Title: Mus musculus L-amino-acid oxidase (Il4i1)

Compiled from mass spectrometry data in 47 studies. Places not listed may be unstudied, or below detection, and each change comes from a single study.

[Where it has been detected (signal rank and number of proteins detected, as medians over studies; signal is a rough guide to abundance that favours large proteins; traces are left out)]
sperm | no. 84 of 4200 (3 studies, 73 to 150)
activated B cells | no. 330 of 7800 (2 studies, 210 to 450)
bone marrow-derived dendritic cells | no. 920 of 3200 (1 study)
round spermatids | no. 1400 of 6100 (2 studies, 1100 to 1700)
B cells | no. 1500 of 6800 (2 studies, 930 to 2100)
testis | no. 1800 of 4400 (7 studies, 450 to 2900)
spleen B cells | no. 2600 of 5900 (2 studies, 2200 to 3000)
thymus | no. 3100 of 7900 (2 studies, 2600 to 3600)
spleen | no. 3200 of 8200 (6 studies, 2400 to 6100)
naive CD8+ T cells | no. 2700 of 4700 (2 studies, 2400 to 3000)
epididymal white adipose tissue | no. 2700 of 4400 (1 study)
spermatocytes | no. 3500 of 7000 (1 study)
CD4+ T cells | no. 3600 of 7100 (1 study)
splenic red pulp macrophages | no. 3400 of 6400 (1 study)
naive CD4+ T cells | no. 3000 of 4500 (1 study)
spinal cord macrophages | no. 4700 of 8400 (1 study)
T cells | no. 4000 of 6100 (1 study)
liver sinusoidal endothelial cells | no. 4200 of 6500 (1 study)

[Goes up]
LPS + IL-4 stimulation vs naive — primary B cells from mouse lymph nodes, activated in culture — 11× (n=3)
activated vs naive — primary B cells from mouse lymph nodes — 7.6× (n=3)
LPS and IL-4 (24 h) vs naive — CD19+ B cells sorted from lymph nodes of adult C57BL/6 mice — 7.7× (n=3)
anti-CD40 (40 h) vs naive — B cells purified from lymph nodes of adult C57BL/6 mice — 2.3× (n=3)
anti-CD40 + IL-4 (40 h) vs naive — B cells purified from lymph nodes of adult C57BL/6 mice — 6.9× (n=3)
anti-IgM (40 h) vs naive — B cells purified from lymph nodes of adult C57BL/6 mice — 2.3× (n=3)
anti-IgM + anti-CD40 (40 h) vs naive — B cells purified from lymph nodes of adult C57BL/6 mice — 2.3× (n=3); this study has 2 more such comparisons
Compound 27 Elovl1 inhibitor (5 days) vs vehicle — cytoplasmic fraction of bone marrow cells from INR leukemic mice co-cultured with bone marrow endothelial cells — 1.9× (n=3)
Compound 27 Elovl1 inhibitor (7 days) vs vehicle — membrane fraction of bone marrow cells from INR leukemic mice co-cultured with bone marrow endothelial cells — 2.3× (n=3)
CD3/CD28 activation for 48 h vs non-stimulated, empty vector — primary CD4+ T cells from mice transduced with an empty vector — quantified only in Control 48 h (n=4)
LPS (12 h) vs untreated — immortalised bone marrow-derived macrophages (iBMDM) from mice, control sgRNA — quantified only in WT LPS 12 h (n=4)
CpG vs mock — MutuDC dendritic cell line from mouse — quantified only in CpG (n=3)
RANKL vs no RANKL, both with M-CSF and arginine — preosteoclasts derived from mouse bone marrow cells cultured with M-CSF — 46× (n=4)
round spermatids vs late diplotene spermatocytes — sorted male germ cells from mouse testis — 4.5× (n=3)
early pachytene vs zygotene spermatocytes — sorted male germ cells from mouse testis — 13× (n=3)
early diplotene vs late pachytene spermatocytes — sorted male germ cells from mouse testis — 2.4× (n=3)
4 weeks vs 1 week of age — spleen of C57BL/6J mice — 4.8× (n=10)

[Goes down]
MYCi361 vs untreated, both activated — primary B cells from mouse lymph nodes — 2.2× (n=3)
TLR9 ligand added vs none, in wild-type B cells stimulated with anti-IgM and anti-CD40 — splenic CD23+ B cells from mice, purified and stimulated in vitro — 2.3× (n=4)
TLR9 ligand added vs none, in Rock1 knockout B cells stimulated with anti-IgM and anti-CD40 — splenic CD23+ B cells from mice, purified and stimulated in vitro — 2.2× (n=4)
CD3/CD28 stimulation for 48 h vs not stimulated, Foxk1 knockout — CD8+ T cells from wild-type mice — quantified only in KO unstimulated (n=4)
oxaliplatin (50 uM, 48 h) vs vehicle — cultured dorsal root ganglion explants of adult wild-type mice — 1.5× (n=4)
CGI-58 ASO vs control ASO, both on CDAHFD — liver of mice fed a choline-deficient, L-amino acid-defined, high-fat diet — 3× (n=6)
Cideb ASO vs control ASO, both on CDAHFD — liver of mice fed a choline-deficient, L-amino acid-defined, high-fat diet — 2.1× (n=6)
Tmem232 knockout vs wild type — sperm from the cauda epididymis of 8-week-old male mice — 2.8× (n=3)
Mov10l1 conditional knockout vs littermate control — testes of adult mice — 9× (n=5)
NHWD870 (4 mg/kg, 3 weeks) vs untreated — testis of six-week-old male C57 mice — 1.6× (n=3)

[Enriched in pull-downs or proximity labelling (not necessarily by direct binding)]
biotin added vs no biotin, after yeast cell uptake — streptavidin pull-downs from mouse MuTuDC dendritic cells expressing TurboID-IRAP — quantified only in with biotin (n=4)

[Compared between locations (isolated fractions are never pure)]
cTECs vs mTECs — Mus musculus — 4.2× lower (n=3)
kidney vs liver, ZT7 — Mus musculus nuclear extract — 2.2× higher (n=3)
kidney vs liver, ZT10 — Mus musculus nuclear extract — 3.2× higher (n=3)